Mus musculus Gtpbp3, 5-taurinomethyluridine-[tRNA] synthase subunit GTPB3, mitochondrial [Q923K4]

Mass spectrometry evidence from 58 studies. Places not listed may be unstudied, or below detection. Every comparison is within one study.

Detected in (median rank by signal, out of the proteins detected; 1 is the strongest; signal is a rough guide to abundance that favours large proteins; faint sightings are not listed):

- peritoneal macrophages  #1600 of 6800 (1 study)
- Ba/F3 cells  #2300 of 5700 (1 study)
- hepatoma cells  #3000 of 8600 (1 study)
- liver-recruited macrophages  #2600 of 4600 (1 study)
- naive CD4+ T cells  #2600 of 4500 (1 study)
- quadriceps muscle  #2500 of 4000 (1 study)
- spleen  #3800 of 8300 (3 studies, 2000 to 5800)
- reprogrammed hepatocytes  #2600 of 3800 (1 study)
- pancreatic islets  #3900 of 8400 (3 studies, 3600 to 5600)
- kidney tubules  #3500 of 6100 (2 studies, 2800 to 4200)
- pancreas  #4200 of 7900 (1 study)
- IMG microglial cells  #4200 of 7700 (2 studies, 4100 to 4200)
- BMA3.1A7 cells  #3600 of 5500 (1 study)
- LM3 cells  #3700 of 5800 (1 study)
- B cells  #4100 of 6800 (2 studies, 4000 to 4100)
- brain  #3900 of 6200 (2 studies)
- heart  #3800 of 5500 (1 study)
- hippocampus  #4200 of 6700 (1 study)
- kidney  #4300 of 6300 (2 studies, 4100 to 4500)
- bone marrow inflammatory monocytes  #4400 of 6700 (1 study)
- embryonic stem cells  #4600 of 7000 (4 studies, 2500 to 5500)
- BV-2 cells  #4900 of 8100 (1 study)
- spinal cord stem cell cultures  #4900 of 7700 (1 study)
- activated B cells  #4900 of 7800 (2 studies, 4700 to 5200)
- glomerulus  #4800 of 7200 (2 studies, 4200 to 5400)
- spermatocytes  #4800 of 7000 (1 study)
- striatum  #5500 of 8800 (1 study)
- blood progenitor cells  #5800 of 8300 (1 study)
- spinal cord macrophages  #5800 of 8400 (1 study)
- glomeruli  #6800 of 9700 (1 study)

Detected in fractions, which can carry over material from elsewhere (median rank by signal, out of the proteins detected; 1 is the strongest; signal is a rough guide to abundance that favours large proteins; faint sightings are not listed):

- heart, mitochondria  #900 of 3000 (1 study)
- mesothelial cells, membranes  #1400 of 6000 (1 study)
- hippocampus, synaptosomes  #2300 of 8100 (1 study)
- cerebral cortex, synaptosomes  #2300 of 8100 (1 study)

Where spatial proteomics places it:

- mitochondrion  E14TG2a cells

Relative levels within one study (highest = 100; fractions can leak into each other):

- fractions of 4T1 cells: blebbisomes 100, motile vesicles 27, 2800 g pellet 23, large extracellular vesicles 16

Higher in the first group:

- 4 weeks vs 1 week of age [brain of C57BL/6J mice]: 2.4x (n=9)
- CYLD-deficient vs wild-type, day 4 of reprogramming [mouse embryonic fibroblasts and early iPSC colonies during reprogramming with Yamanaka factors]: 1.9x (n=3)
- 72 h of epiblast-like cell induction vs untreated [mouse embryonic stem cells (E14TG2a) differentiated towards epiblast-like cells]: 1.9x (n=4)
- 4 weeks vs 1 week of age [kidney of C57BL/6J mice]: 2.1x (n=10)
- IMT vs vehicle, both on a chow diet [ultrapure mitochondria isolated from liver of adult male C57BL/6N mice on a chow diet]: 6.3x (n=3)
- liver-specific Lonp1 knockout vs wild type [liver of mice]: 2.5x (n=3)
- hepatocyte-specific Atg7 knockout vs control [cytoplasmic fraction of livers from 3-month-old C57BL/6 mice]: 2.6x
- early diplotene vs late pachytene spermatocytes [sorted male germ cells from mouse testis]: quantified only in Early diplotene (n=3)
- cold (5 °C) vs thermoneutral (30 °C), 3 weeks [subcutaneous white adipose tissue of male C57BL/6J mice]: 1.9x (n=5)

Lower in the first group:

- LPS + IL-4 stimulation vs naive [primary B cells from mouse lymph nodes, activated in culture]: 2.6x (n=3)
- activated vs naive [primary B cells from mouse lymph nodes]: 1.6x (n=3)
- LPS and IL-4 (24 h) vs naive [CD19+ B cells sorted from lymph nodes of adult C57BL/6 mice]: 1.8x (n=3)
- anti-CD40 (40 h) vs naive [B cells purified from lymph nodes of adult C57BL/6 mice]: 2.7x (n=3)
- anti-CD40 + IL-4 (40 h) vs naive [B cells purified from lymph nodes of adult C57BL/6 mice]: 2.5x (n=3)
- anti-IgM (40 h) vs naive [B cells purified from lymph nodes of adult C57BL/6 mice]: 4.6x (n=3)
- anti-IgM + anti-CD40 (40 h) vs naive [B cells purified from lymph nodes of adult C57BL/6 mice]: 3.4x (n=3); this study has 2 more such comparisons
- St8sia4 knockout vs wild type [inflammatory monocytes isolated from bone marrow of mice]: 1.5x (n=4)
- CD3/CD28 stimulation for 48 h vs not stimulated, Foxk1 knockout [CD8+ T cells from wild-type mice]: 2.7x (n=4)
- LPS (24 h) vs untreated [immortalized mouse macrophages (wild type)]: 2.7x (n=3)
- high-fat diet, L-NAME and chronic hypoxia vs standard chow diet [left ventricle of adult mice]: 1.9x (n=5)

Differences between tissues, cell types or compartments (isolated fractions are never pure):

- kidney vs liver, ZT7 [Mus musculus nuclear extract]: 2.7x higher (n=3)
- kidney vs liver, ZT10 [Mus musculus nuclear extract]: 2.5x higher (n=3)